## Peptidome of FACS-sorted GIP-producing K cells from human duodenal organoids

Human duodenum-derived organoids were engineered so that cells expressing the GIP gene also produce the yellow fluorescent protein Venus, marking the enteroendocrine K cells. These cells were purified by fluorescence-activated sorting, lysed, and their endogenous peptides were extracted and identified by LC-MS/MS without enzymatic digestion. GIP (glucose-dependent insulinotropic polypeptide) is an incretin hormone that boosts insulin secretion after a meal; in this peptidomic approach, peptides are grouped under the precursor protein they derive from.

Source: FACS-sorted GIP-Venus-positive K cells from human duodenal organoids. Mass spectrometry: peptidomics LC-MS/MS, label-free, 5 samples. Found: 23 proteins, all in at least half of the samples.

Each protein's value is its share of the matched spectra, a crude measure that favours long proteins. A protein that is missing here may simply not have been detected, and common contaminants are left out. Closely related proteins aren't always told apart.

CHGA: 37%; GIP: 22%; GAST: 11%; CCK: 7.3%; SST: 7.2%; PYY: 2.9%; SCG2: 1.4%; TMSB10: 1.3%; GCG: 1.2%; PCSK1: 1%; MLN: 0.91%; KRT8: 0.86%; TMSB4X: 0.83%; CHGB: 0.59%; PCSK1N: 0.55%; VGF: 0.53%; NTS: 0.46%; CST3: 0.27%; PPY: 0.22%, detected in 3 of 5.
NUCB1: 0.15%; CDH1: 0.11%, detected in 3 of 5; HLA-A: 0.075%, detected in 3 of 5; PTMA: 0.07%, detected in 3 of 5.

The list is dominated by secretory granule cargo: chromogranin-A, GIP itself, gastrin, cholecystokinin, somatostatin and peptide YY, together with secretogranins, the prohormone convertase PCSK1 and its inhibitor proSAAS. Peptides from proglucagon, promotilin and neurotensin also appear, in line with human enteroendocrine cells often making more than one hormone. Because only naturally occurring peptides are measured, the ranking reflects peptide content rather than total protein abundance, which is why structural proteins such as keratin-8 rank below the main hormones. Values are each protein's share of the total peptide signal, not absolute amounts. The replicates appear to be repeat sorts of organoids derived from one human intestine rather than samples from separate individuals.